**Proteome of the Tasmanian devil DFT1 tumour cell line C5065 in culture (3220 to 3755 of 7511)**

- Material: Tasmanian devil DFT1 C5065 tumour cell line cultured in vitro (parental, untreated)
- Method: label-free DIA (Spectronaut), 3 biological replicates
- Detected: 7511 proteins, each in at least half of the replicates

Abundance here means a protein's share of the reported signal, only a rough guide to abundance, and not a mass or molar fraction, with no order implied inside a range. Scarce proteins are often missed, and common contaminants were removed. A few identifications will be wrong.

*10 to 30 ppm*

| gene | name |
| --- | --- |
| A0A7N4NND9 | Uncharacterized protein |
| A0A7N4NTV6 | Ankyrin repeat domain 54 |
| A0A7N4NVA0 | HIG1 domain-containing protein |
| A0A7N4P2F3 | C2H2-type domain-containing protein |
| A0A7N4PG16 | N-acetyltransferase domain-containing protein |
| A0A7N4PQY6 | Aldehyde dehydrogenase domain-containing protein |
| A0A7N4Q0F6 | MRG domain-containing protein |
| A0A7N4V7W4 | V-type proton ATPase subunit a |
| AARS2 | Alanine--tRNA ligase |
| ABAT | 4-aminobutyrate aminotransferase, mitochondrial |
| ABHD12 | Abhydrolase domain containing 12, lysophospholipase |
| ABHD4 | Abhydrolase domain containing 4, N-acyl phospholipase B |
| ABRAXAS2 | Abraxas 2, BRISC complex subunit |
| ACAP2 | Arf-GAP with coiled-coil, ANK repeat and PH domain-containing protein |
| ACBD6 | Acyl-CoA-binding domain-containing protein 6 |
| ADA | Adenosine deaminase |
| ADNP | Activity dependent neuroprotector homeobox |
| AFDN | Afadin, adherens junction formation factor |
| AGO2 | Protein argonaute-2 |
| AHCTF1 | AT-hook containing transcription factor 1 |
| AKT1S1 | AKT1 substrate 1 |
| ALDH1L1 | 10-formyltetrahydrofolate dehydrogenase |
| ALG3 | Dol-P-Man:Man(5)GlcNAc(2)-PP-Dol alpha-1,3-mannosyltransferase |
| ALG9 | Mannosyltransferase |
| AMFR | Autocrine motility factor receptor |
| ANO5 | Anoctamin |
| APAF1 | Apoptotic peptidase activating factor 1 |
| APBB1 | Amyloid beta precursor protein binding family B member 1 |
| APP | Amyloid-beta A4 protein |
| ARHGAP36 | Rho-GAP domain-containing protein |
| ARHGEF17 | DH domain-containing protein |
| ARHGEF18 | Rho guanine nucleotide exchange factor 18 |
| ARHGEF4 | Rho guanine nucleotide exchange factor 4 |
| ARHGEF40 | Rho guanine nucleotide exchange factor 40 |
| ARID1A | AT-rich interaction domain 1A |
| ASCC1 | Activating signal cointegrator 1 complex subunit 1 |
| ATE1 | Arginyl-tRNA--protein transferase 1 |
| ATG4A | Cysteine protease |
| ATG5 | Autophagy protein 5 |
| ATL2 | Atlastin GTPase 2 |
| ATP1B2 | Sodium/potassium-transporting ATPase subunit beta |
| ATPAF1 | ATP synthase mitochondrial F1 complex assembly factor 1 |
| ATXN3 | ubiquitinyl hydrolase 1 |
| B3GLCT | Beta 3-glucosyltransferase |
| BABAM1 | BRISC and BRCA1 A complex member 1 |
| BAG5 | BAG cochaperone 5 |
| BASP1 | Brain abundant membrane attached signal protein 1 |
| BCKDK | Protein-serine/threonine kinase |
| BDH2 | 3-hydroxybutyrate dehydrogenase 2 |
| BOD1L1 | Biorientation of chromosomes in cell division 1 like 1 |
| BOLA3 | BolA family member 3 |
| BORCS5 | BLOC-1-related complex subunit 5 |
| BORCS6 | BLOC-1 related complex subunit 6 |
| BRD3 | Bromodomain containing 3 |
| BRI3BP | BRI3 binding protein |
| BUD23 | BUD23 rRNA methyltransferase and ribosome maturation factor |
| C1S | Complement C1s |
| C2H9orf78 | Torsin family 1 member A |
| C5orf15 | Chromosome 5 open reading frame 15 |
| CAMK2D | calcium/calmodulin-dependent protein kinase |
| CAMK2G | calcium/calmodulin-dependent protein kinase |
| CASP7 | Caspase 7 |
| CASP9 | Caspase 9 |
| CAV2 | Caveolin-2 |
| CCDC12 | Coiled-coil domain containing 12 |
| CCNK | Cyclin K |
| CCZ1 | CCZ1/INTU/HSP4 first Longin domain-containing protein |
| CD2AP | CD2 associated protein |
| CDC123 | Cell division cycle protein 123 homolog |
| CDK5 | Uncharacterized protein |
| CEP170B | Centrosomal protein 170B |
| CEP97 | Centrosomal protein 97 |
| CERS6 | Ceramide synthase 6 |
| CFAP418 | Cilia- and flagella-associated protein 418 |
| CFDP1 | Craniofacial development protein 1 |
| CFTR | Cystic fibrosis transmembrane conductance regulator |
| CHAMP1 | C2H2-type domain-containing protein |
| CHD7 | DNA helicase |
| CHMP2B | Charged multivesicular body protein 2B |
| CHRAC1 | Transcription factor CBF/NF-Y/archaeal histone domain-containing protein |
| CLIP1 | CAP-Gly domain-containing protein |
| CLN8 | CLN8 transmembrane ER and ERGIC protein |
| CMC1 | COX assembly mitochondrial protein |
| CMC4 | C-X9-C motif containing 4 |
| CNNM3 | Metal transporter |
| CNPY3 | Canopy FGF signaling regulator 3 |
| CNPY4 | Canopy FGF signaling regulator 4 |
| COG5 | Conserved oligomeric Golgi complex subunit 5 |
| COG6 | Conserved oligomeric Golgi complex subunit 6 |
| COL4A2 | Collagen type IV alpha 2 chain |
| COMMD7 | COMM domain containing 7 |
| COMMD9 | COMM domain containing 9 |
| COQ7 | 5-demethoxyubiquinone hydroxylase, mitochondrial |
| CPT1A | carnitine O-palmitoyltransferase |
| CREBBP | histone acetyltransferase |
| CRLF1 | Cytokine receptor like factor 1 |
| CRLF3 | Fibronectin type-III domain-containing protein |
| CRYL1 | Crystallin lambda 1 |
| CSPG4 | Chondroitin sulfate proteoglycan 4 |
| CTTNBP2NL | CTTNBP2 N-terminal like |
| CUL2 | Cullin 2 |
| CWC27 | CWC27 spliceosome associated cyclophilin |
| CZIB | CXXC motif containing zinc binding protein |
| D2HGDH | D-2-hydroxyglutarate dehydrogenase |
| DAGLB | sn-1-specific diacylglycerol lipase |
| DBR1 | Debranching RNA lariats 1 |
| DCAF1 | DDB1 and CUL4 associated factor 1 |
| DCAF10 | DDB1- and CUL4-associated factor 10 |
| DCP1B | 5'-(N(7)-methylguanosine 5'-triphospho)-[mRNA] hydrolase |
| DCXR | Dicarbonyl and L-xylulose reductase |
| DDB2 | DNA damage-binding protein 2 |
| DDX49 | RNA helicase |
| DDX56 | ATP-dependent RNA helicase |
| DENND1B | DENN domain containing 1B |
| DERL2 | Derlin |
| DGKQ | Diacylglycerol kinase |
| DHX33 | RNA helicase |
| DHX36 | RNA helicase |
| DIP2C | Disco interacting protein 2 homolog C |
| DMAC2L | Distal membrane arm assembly component 2 like |
| DNAAF10 | Dynein axonemal assembly factor 10 |
| DNAJB2 | J domain-containing protein |
| DNAJB6 | DnaJ heat shock protein family (Hsp40) member B6 |
| DNAJC1 | DnaJ heat shock protein family (Hsp40) member C1 |
| DNAJC19 | DnaJ heat shock protein family (Hsp40) member C19 |
| DNM1 | dynamin GTPase |
| DPH2 | 2-(3-amino-3-carboxypropyl)histidine synthase subunit 2 |
| DPM3 | Dolichol-phosphate mannosyltransferase subunit 3 |
| ECE1 | Endothelin converting enzyme 1 |
| ECHDC3 | Enoyl-CoA hydratase domain containing 3 |
| EEF1AKMT1 | EEF1A lysine methyltransferase 1 |
| EGLN1 | Egl-9 family hypoxia inducible factor 1 |
| EIF1AD | Probable RNA-binding protein EIF1AD |
| EIF2AK3 | Eukaryotic translation initiation factor 2 alpha kinase 3 |
| EIF2B2 | Eukaryotic translation initiation factor 2B subunit beta |
| EIF2B4 | Eukaryotic translation initiation factor 2B subunit delta |
| EIF2D | Eukaryotic translation initiation factor 2D |
| EIF5A2 | Eukaryotic translation initiation factor 5A |
| ELP6 | Elongator complex protein 6 |
| ENOPH1 | Enolase-phosphatase 1 |
| ENPP4 | Ectonucleotide pyrophosphatase/phosphodiesterase 4 |
| EP300 | histone acetyltransferase |
| EPN2 | Epsin 2 |
| EPN3 | Epsin 3 |
| ERLEC1 | Endoplasmic reticulum lectin |
| EXOC5 | Exocyst complex component 5 |
| EXOC6B | Exocyst complex component |
| EXOSC3 | Ribosomal RNA-processing protein 40 |
| FAAH | fatty acid amide hydrolase |
| FAIM | Fas apoptotic inhibitory molecule |
| FAM20B | FAM20B glycosaminoglycan xylosylkinase |
| FAM3C | ILEI/PANDER domain-containing protein |
| FAM76B | Family with sequence similarity 76 member B |
| FBXW11 | F-box and WD repeat domain containing 11 |
| FBXW12 | F-box and WD repeat domain containing 12 |
| FDXR | NADPH:adrenodoxin oxidoreductase, mitochondrial |
| FECH | Ferrochelatase |
| FKBP6 | peptidylprolyl isomerase |
| FLOT1 | Flotillin |
| FMNL3 | Formin like 3 |
| FOXRED2 | FAD dependent oxidoreductase domain containing 2 |
| FRMD8 | FERM domain-containing protein |
| FRYL | FRY like transcription coactivator |
| FYN | Tyrosine-protein kinase |
| G3VCT0 | Ribosome binding factor A |
| G3WUQ9 | Small integral membrane protein 11 |
| G3X2K5 | RNA polymerase II-associated factor 1 homolog |
| GAK | Cyclin G associated kinase |
| GALC | Galactocerebrosidase |
| GALT | Galactose-1-phosphate uridylyltransferase |
| GATC | Glutamyl-tRNA(Gln) amidotransferase subunit C, mitochondrial |
| GATM | Glycine amidinotransferase |
| GDE1 | Glycerophosphodiester phosphodiesterase 1 |
| GFAP | Glial fibrillary acidic protein |
| GGCT | gamma-glutamylcyclotransferase |
| GIPC1 | GIPC PDZ domain containing family member 1 |
| GLIPR2 | SCP domain-containing protein |
| GLUL | Glutamine synthetase |
| GMPPA | GDP-mannose pyrophosphorylase A |
| GOLGA3 | Golgin A3 |
| GOLIM4 | Golgi integral membrane protein 4 |
| GOLM1 | Golgi membrane protein 1 |
| GPSM1 | G protein signaling modulator 1 |
| GPSM2 | G protein signaling modulator 2 |
| GRIA3 | Glutamate receptor |
| GRIPAP1 | GRIP1 associated protein 1 |
| GRK2 | G protein-coupled receptor kinase |
| GRPEL2 | GrpE like 2, mitochondrial |
| GRWD1 | Glutamate rich WD repeat containing 1 |
| GTF2H4 | General transcription factor IIH subunit 4 |
| GTPBP8 | GTP-binding protein 8 |
| HAGH | Hydroxyacylglutathione hydrolase |
| HARS2 | histidine--tRNA ligase |
| HBS1L | HBS1-like protein |
| HCFC2 | Host cell factor C2 |
| HDAC10 | Histone deacetylase domain-containing protein |
| HDHD3 | Haloacid dehalogenase-like hydrolase domain-containing protein 3 |
| HERC4 | HECT and RLD domain containing E3 ubiquitin protein ligase 4 |
| HIRIP3 | Histone chaperone domain-containing protein |
| HMBS | hydroxymethylbilane synthase |
| HOOK3 | Hook microtubule tethering protein 3 |
| HPCAL1 | Hippocalcin like 1 |
| HSPB8 | Heat shock protein family B (small) member 8 |
| HYI | Putative hydroxypyruvate isomerase |
| IBA57 | Iron-sulfur cluster assembly factor IBA57 |
| IDS | Sulfatase N-terminal domain-containing protein |
| IFT52 | ABC-type uncharacterized transport system domain-containing protein |
| IMP4 | Brix domain-containing protein |
| INCENP | Inner centromere protein |
| INTS1 | Integrator complex subunit 1 |
| INTS11 | Integrator complex subunit 11 |
| INTS13 | Integrator complex subunit 13 |
| IRF2BPL | Interferon regulatory factor 2-binding protein 1 & 2 zinc finger domain-containing protein |
| ITGB8 | Integrin beta |
| ITPR3 | Inositol 1,4,5-trisphosphate receptor |
| ITPRID2 | ITPR interacting domain containing 2 |
| JMJD6 | JmjC domain-containing protein |
| JMY | Junction mediating and regulatory protein, p53 cofactor |
| KATNAL1 | Multifunctional fusion protein |
| KATNB1 | Katanin p80 WD40 repeat-containing subunit B1 |
| KDM3B | Lysine-specific demethylase |
| KIF1A | Kinesin family member 1A |
| KIF20B | Kinesin family member 20B |
| KIF23 | Kinesin-like protein |
| KLHDC4 | Kelch domain containing 4 |
| KNTC1 | Kinetochore associated 1 |
| LANCL2 | LanC like 2 |
| LARP1B | La ribonucleoprotein 1B |
| LCP1 | Lymphocyte cytosolic protein 1 |
| LIG3 | DNA ligase |
| LIMS2 | LIM and senescent cell antigen-like-containing domain protein |
| LITAF | Lipopolysaccharide induced TNF factor |
| LMO7 | LIM domain 7 |
| LOC100913841 | Refilin A |
| LOC100921442 | LRR binding FLII interacting protein 1 |
| LOC100923157 | Ribosomal protein S6 kinase |
| LOC100926346 | Cadherin domain-containing protein |
| LOC100927035 | Protein regulator of cytokinesis 1 |
| LOC100927108 | NADP-dependent oxidoreductase domain-containing protein |
| LOC100932522 | Tubulin alpha chain |
| LOC100932765 | fructose-bisphosphatase |
| LOC100934370 | Dol-P-Glc:Glc(2)Man(9)GlcNAc(2)-PP-Dol alpha-1,2-glucosyltransferase |
| LOC111719513 | Serpin domain-containing protein |
| LOC116422376 | BTB domain-containing protein |
| LRCH2 | Leucine rich repeats and calponin homology domain containing 2 |
| LRIG1 | Leucine rich repeats and immunoglobulin like domains 1 |
| LSM1 | U6 snRNA-associated Sm-like protein LSm1 |
| LSM14B | LSM family member 14B |
| LTV1 | Protein LTV1 homolog |
| LYPLA2 | palmitoyl-protein hydrolase |
| MAK16 | Protein MAK16 homolog |
| MAPK14 | Mitogen-activated protein kinase 14 |
| MAPRE2 | Uncharacterized protein |
| MCAT | Malonyl-CoA-acyl carrier protein transacylase |
| MCOLN1 | Mucolipin TRP cation channel 1 |
| MED23 | Mediator of RNA polymerase II transcription subunit 23 |
| MED4 | Mediator of RNA polymerase II transcription subunit 4 |
| MEF2D | Myocyte enhancer factor 2D |
| METAP1D | Methionine aminopeptidase |
| METTL13 | Methyltransferase 13, eEF1A lysine and N-terminal methyltransferase |
| METTL14 | N6-adenosine-methyltransferase non-catalytic subunit |
| METTL9 | Methyltransferase like 9 |
| MFF | Mitochondrial fission factor |
| MGAT2 | Alpha-1,6-mannosyl-glycoprotein 2-beta-N-acetylglucosaminyltransferase |
| MIA3 | SH3 domain-containing protein |
| MIER1 | MIER1 transcriptional regulator |
| MLF1 | Myeloid leukemia factor 1 |
| MOB2 | MOB kinase activator 2 |
| MOSPD2 | Motile sperm domain containing 2 |
| MPLKIP | M-phase specific PLK1 interacting protein |
| MPRIP | PH domain-containing protein |
| MPZL2 | Myelin protein zero like 2 |
| MRPL15 | Large ribosomal subunit protein uL15m |
| MRPL23 | Mitochondrial ribosomal protein L23 |
| MRPL37 | Mitochondrial ribosomal protein L37 |
| MRPL4 | Mitochondrial ribosomal protein L4 |
| MRPL47 | Large ribosomal subunit protein uL29m |
| MRPL9 | Large ribosomal subunit protein bL9m |
| MRPS10 | Small ribosomal subunit protein uS10m |
| MRPS12 | Small ribosomal subunit protein uS12m |
| MSTO1 | DML1/Misato tubulin domain-containing protein |
| MTMR2 | Phosphatidylinositol-3,5-bisphosphate 3-phosphatase |
| MTMR3 | Phosphatidylinositol-3-phosphate phosphatase |
| MTR | Methionine synthase |
| MYH14 | Myosin heavy chain 14 |
| MYO5C | Myosin VC |
| MYO9A | Myosin IXA |
| NAA35 | N-alpha-acetyltransferase 35, NatC auxiliary subunit |
| NACC1 | Nucleus accumbens associated 1 |
| NADK2 | NAD(+) kinase |
| NARS2 | asparagine--tRNA ligase |
| NAXD | ATP-dependent (S)-NAD(P)H-hydrate dehydratase |
| NBAS | NBAS subunit of NRZ tethering complex |
| NCAPH | Condensin complex subunit 2 |
| NCK1 | Cytoplasmic protein |
| NDRG2 | Protein NDRG2 |
| NDUFA9 | NADH:ubiquinone oxidoreductase subunit A9 |
| NDUFAB1 | Acyl carrier protein |
| NDUFAF2 | NADH:ubiquinone oxidoreductase complex assembly factor 2 |
| NDUFB3 | NADH dehydrogenase [ubiquinone] 1 beta subcomplex subunit 3 |
| NDUFB4 | NADH dehydrogenase [ubiquinone] 1 beta subcomplex subunit 4 |
| NDUFB9 | NADH dehydrogenase [ubiquinone] 1 beta subcomplex subunit 9 |
| NDUFS4 | NADH dehydrogenase [ubiquinone] iron-sulfur protein 4, mitochondrial |
| NECAP2 | NECAP endocytosis associated 2 |
| NEDD1 | NEDD1 gamma-tubulin ring complex targeting factor |
| NEK6 | NIMA related kinase 6 |
| NELFA | Negative elongation factor complex member A |
| NFIB | Nuclear factor 1 |
| NFKB2 | Nuclear factor kappa B subunit 2 |
| NFYB | Nuclear transcription factor Y subunit beta |
| NGDN | Neuroguidin |
| NOL10 | Nucleolar protein 10 |
| NOL7 | Nucleolar protein 7 C-terminal domain-containing protein |
| NOP9 | NOP9 nucleolar protein |
| NRBP2 | Nuclear receptor binding protein 2 |
| NSMCE4A | Non-structural maintenance of chromosomes element 4 |
| NUDCD3 | NudC domain containing 3 |
| NUDT12 | NAD-capped RNA hydrolase NUDT12 |
| NUDT16L1 | Nudix hydrolase 16 like 1 |
| NUFIP2 | Nuclear FMR1 interacting protein 2 |
| NUMB | Protein numb homolog |
| NYNRIN | Uncharacterized protein |
| OARD1 | Macro domain-containing protein |
| OCRL | phosphoinositide 5-phosphatase |
| OGA | O-GlcNAcase |
| OSGEP | N(6)-L-threonylcarbamoyladenine synthase |
| OSTF1 | Osteoclast stimulating factor 1 |
| PAK1 | non-specific serine/threonine protein kinase |
| PAK1IP1 | PAK1 interacting protein 1 |
| PARG | poly(ADP-ribose) glycohydrolase |
| PARVA | Parvin alpha |
| PCID2 | PCI domain-containing protein 2 |
| PCYT1A | choline-phosphate cytidylyltransferase |
| PCYT2 | ethanolamine-phosphate cytidylyltransferase |
| PDCD10 | Programmed cell death 10 |
| PDE2A | Phosphodiesterase |
| PDE4B | Phosphodiesterase |
| PEX1 | Peroxisomal ATPase PEX1 |
| PEX11G | Peroxisomal biogenesis factor 11 gamma |
| PEX16 | Peroxisomal membrane protein PEX16 |
| PFDN5 | Prefoldin subunit 5 |
| PGGT1B | Geranylgeranyl transferase type-1 subunit beta |
| PHC2 | Polyhomeotic homolog 2 |
| PHF24 | PHD finger protein 24 |
| PHF8 | PHD finger protein 8 |
| PHYH | phytanoyl-CoA dioxygenase |
| PI4KA | 1-phosphatidylinositol 4-kinase |
| PIP4K2B | Phosphatidylinositol-5-phosphate 4-kinase type 2 beta |
| PIP5KL1 | PIPK domain-containing protein |
| PKN2 | protein kinase C |
| PKN3 | protein kinase C |
| PLA2G4A | Phospholipase A2 |
| PLCG1 | 1-phosphatidylinositol 4,5-bisphosphate phosphodiesterase gamma |
| PLCG2 | 1-phosphatidylinositol 4,5-bisphosphate phosphodiesterase gamma |
| PLCL1 | Phosphoinositide phospholipase C |
| PLEKHF2 | Pleckstrin homology and FYVE domain containing 2 |
| PLIN2 | Perilipin |
| PLS1 | Plastin 1 |
| PNPLA6 | Patatin like phospholipase domain containing 6 |
| PNPLA8 | Patatin like phospholipase domain containing 8 |
| POLA1 | DNA polymerase |
| POLR2L | DNA-directed RNA polymerases I, II, and III subunit RPABC5 |
| POLR3A | DNA-directed RNA polymerase subunit |
| POLR3B | DNA-directed RNA polymerase subunit beta |
| PON2 | Paraoxonase |
| POP1 | POP1 homolog, ribonuclease P/MRP subunit |
| POU3F2 | POU domain protein |
| PPFIA1 | PTPRF interacting protein alpha 1 |
| PPP1R14B | Protein phosphatase 1 regulatory subunit 14 |
| PPP1R9B | Protein phosphatase 1 regulatory subunit 9B |
| PPTC7 | Protein phosphatase |
| PRIM1 | DNA primase |
| PRKAA1 | Acetyl-CoA carboxylase kinase |
| PRKAG1 | Protein kinase AMP-activated non-catalytic subunit gamma 1 |
| PRKAR1B | Protein kinase cAMP-dependent type I regulatory subunit beta |
| PRKCA | Protein kinase C |
| PRMT3 | Protein arginine methyltransferase 3 |
| PRMT9 | Protein arginine methyltransferase 9 |
| PRRC1 | Non-canonical purine NTP phosphatase/PRRC1 domain-containing protein |
| PSEN1 | Presenilin |
| PTAR1 | Protein prenyltransferase alpha subunit repeat containing 1 |
| PTDSS2 | Phosphatidylserine synthase |
| PUM1 | Pumilio RNA binding family member 1 |
| PWP1 | PWP1 homolog, endonuclein |
| PXDNL | Peroxidasin like |
| RAB12 | RAB12, member RAS oncogene family |
| RAB23 | RAB23, member RAS oncogene family |
| RAB2B | RAB2B, member RAS oncogene family |
| RAB35 | RAB35, member RAS oncogene family |
| RAB3A | Ras-related protein Rab-3 |
| RABGAP1L | RAB GTPase activating protein 1 like |
| RABL3 | RAB, member of RAS oncogene family like 3 |
| RAMAC | RNA guanine-7 methyltransferase activating subunit |
| RANBP9 | RAN binding protein 9 |
| RBM5 | RNA binding motif protein 5 |
| RBMS3 | RNA binding motif single stranded interacting protein 3 |
| RBMX2 | RRM domain-containing protein |
| RCOR1 | REST corepressor 1 |
| RDH14 | Retinol dehydrogenase 14 |
| RECQL | ATP-dependent DNA helicase |
| REL | REL proto-oncogene, NF-kB subunit |
| REX1BD | Required for excision 1-B domain containing |
| RGS3 | RGS domain-containing protein |
| RHBDD2 | Rhomboid domain containing 2 |
| RIOK3 | Serine/threonine-protein kinase RIO3 |
| RIOX1 | Bifunctional lysine-specific demethylase and histidyl-hydroxylase |
| RNASEH1 | Ribonuclease H1 |
| RNASEH2C | Ribonuclease H2 subunit C |
| RNF214 | Ring finger protein 214 |
| RPP40 | Ribonuclease P/MRP subunit p40 |
| RPS19BP1 | Active regulator of SIRT1 |
| RPTOR | Regulatory associated protein of MTOR complex 1 |
| RRAS2 | RAS related 2 |
| RRP15 | RRP15-like protein |
| RSL24D1 | Ribosomal L24 domain containing 1 |
| RTN4IP1 | Reticulon 4 interacting protein 1 |
| SAMD4A | Sterile alpha motif domain containing 4A |
| SAMD4B | Sterile alpha motif domain containing 4B |
| SARDH | Sarcosine dehydrogenase |
| SCAF11 | SR-related CTD associated factor 11 |
| SCAF8 | SR-related CTD associated factor 8 |
| SCAMP4 | Secretory carrier-associated membrane protein |
| SDAD1 | Protein SDA1 |
| SDHAF4 | Succinate dehydrogenase assembly factor 4, mitochondrial |
| SDHD | Succinate dehydrogenase [ubiquinone] cytochrome b small subunit |
| SDR39U1 | Short chain dehydrogenase/reductase family 39U member 1 |
| SEC14L2 | SEC14 like lipid binding 2 |
| SEMA4C | Semaphorin 4C |
| SERPINC1 | Antithrombin-III |
| SERPINE2 | Serpin family E member 2 |
| SERPINI1 | Serpin family I member 1 |
| SF3B5 | Splicing factor 3B subunit 5 |
| SFXN4 | Sideroflexin 4 |
| SFXN5 | FIP-RBD domain-containing protein |
| SH3BP5L | SH3 domain-binding protein 5 |
| SH3PXD2B | SH3 and PX domains 2B |
| SHTN1 | Shootin-1 |
| SLC12A2 | Solute carrier family 12 member 2 |
| SLC12A4 | Solute carrier family 12 member 4 |
| SLC12A9 | Solute carrier family 12 member 9 |
| SLC1A5 | Amino acid transporter |
| SLC25A14 | Solute carrier family 25 member 14 |
| SLC25A16 | Solute carrier family 25 member 16 |
| SLC25A19 | Solute carrier family 25 member 19 |
| SLC25A25 | Solute carrier family 25 member 25 |
| SLC25A32 | Solute carrier family 25 member 32 |
| SLC38A10 | Solute carrier family 38 member 10 |
| SLC4A7 | Anion exchange protein |
| SLC9A3 | Sodium/hydrogen exchanger |
| SLC9A3R2 | Na(+)/H(+) exchange regulatory cofactor NHE-RF |
| SLC9A6 | Sodium/hydrogen exchanger |
| SLFN11 | Schlafen AlbA-2 domain-containing protein |
| SMARCD3 | SWI/SNF related, matrix associated, actin dependent regulator of chromatin, subfamily d, member 3 |
| SMYD5 | Histone-lysine N-trimethyltransferase SMYD5 |
| SNX18 | Sorting nexin 18 |
| SNX24 | Sorting nexin 24 |
| SNX8 | Sorting nexin 8 |
| SOAT1 | O-acyltransferase |
| SORBS1 | Sorbin and SH3 domain containing 1 |
| SPOUT1 | SPOUT domain containing methyltransferase 1 |
| SRSF12 | Serine and arginine rich splicing factor 12 |
| SRXN1 | sulfiredoxin |
| SS18 | SS18 subunit of BAF chromatin remodeling complex |
| ST3GAL4 | ST3 beta-galactoside alpha-2,3-sialyltransferase 4 |
| STAG1 | Cohesin subunit SA |
| STAM2 | Signal transducing adaptor molecule 2 |
| STAMBP | MPN domain-containing protein |
| STAT1 | Signal transducer and activator of transcription |
| STAT5B | Signal transducer and activator of transcription |
| STN1 | CST complex subunit STN1 |
| STS | Steroid sulfatase |
| STUB1 | STIP1 homology and U-box containing protein 1 |
| STX18 | Syntaxin-18 |
| SUGP1 | SURP and G-patch domain containing 1 |
| TACC1 | Transforming acidic coiled-coil containing protein 1 |
| TAF7L | TAFII55 protein conserved region domain-containing protein |
| TAOK1 | TAO kinase 1 |
| TAP2 | ABC-type antigen peptide transporter |
| TASOR | Transcription activation suppressor |
| TBC1D23 | TBC1 domain family member 23 |
| TBC1D9B | TBC1 domain family member 9B |
| TDG | Thymine DNA glycosylase |
| TDRD10 | RRM domain-containing protein |
| TEC | Tyrosine-protein kinase |
| TES | Testin |
| TEX2 | SMP-LTD domain-containing protein |
| TIPIN | TIMELESS-interacting protein |
| TMBIM4 | Transmembrane BAX inhibitor motif containing 4 |
| TMEM126A | Transmembrane protein 126A |
| TMEM147 | BOS complex subunit TMEM147 |
| TMEM229A | Transmembrane protein 229A |
| TMEM256 | Transmembrane protein 256 |
| TMEM38B | Transmembrane protein 38B |
| TMEM70 | Transmembrane protein 70 |
| TMEM87A | Transmembrane protein 87A |
| TNFAIP8L3 | TNF alpha induced protein 8 like 3 |
| TNS1 | Tensin 1 |
| TRAPPC12 | Trafficking protein particle complex subunit 12 |
| TRAPPC2L | Trafficking protein particle complex subunit 2-like protein |
| TRAPPC5 | Trafficking protein particle complex subunit 5 |
| TRIM33 | RING-type E3 ubiquitin transferase |
| TRIOBP | PH domain-containing protein |
| TRMT11 | tRNA (guanine(10)-N2)-methyltransferase homolog |
| TRRAP | Transformation/transcription domain associated protein |
| TTC27 | Tetratricopeptide repeat protein 27 |
| TUBGCP2 | Gamma-tubulin complex component |
| TXNRD3 | thioredoxin-disulfide reductase |
| TYK2 | Tyrosine-protein kinase |
| UNC119B | Unc-119 lipid binding chaperone B |
| UQCC2 | Ubiquinol-cytochrome-c reductase complex assembly factor 2 |
| USF1 | Upstream transcription factor 1 |
| USP8 | Ubiquitin specific peptidase 8 |
| UXS1 | UDP-glucuronic acid decarboxylase 1 |
| VAMP5 | Vesicle associated membrane protein 5 |
| VPS33A | VPS33A core subunit of CORVET and HOPS complexes |
| VPS37B | VPS37B subunit of ESCRT-I |
| VPS50 | VPS50 subunit of EARP/GARPII complex |
| VPS72 | Vacuolar protein sorting-associated protein 72 homolog |
| VSNL1 | Visinin like 1 |
| WDR4 | WD repeat domain 4 |
| WDR75 | WD repeat domain 75 |
| WIPI1 | WD repeat domain, phosphoinositide interacting 1 |
| WIPI2 | WD repeat domain, phosphoinositide interacting 2 |
| WIZ | C2H2-type domain-containing protein |
| WTAP | Pre-mRNA-splicing regulator WTAP |
| WWTR1 | WW domain containing transcription regulator 1 |
| YY1 | YY1 transcription factor |
| ZC3H11A | C3H1-type domain-containing protein |
| ZC3H13 | Zinc finger CCCH-type containing 13 |
| ZC3H7B | Zinc finger CCCH-type containing 7B |
| ZFYVE19 | FYVE zinc finger domain-containing protein |
| ZNF541 | Zinc finger protein 541 |
| ZNF574 | Zinc finger protein 574 |
| ZNF622 | Zinc finger protein 622 |
| ZNRD2 | Zinc ribbon domain containing 2 |
| ZPR1 | ZPR1 zinc finger |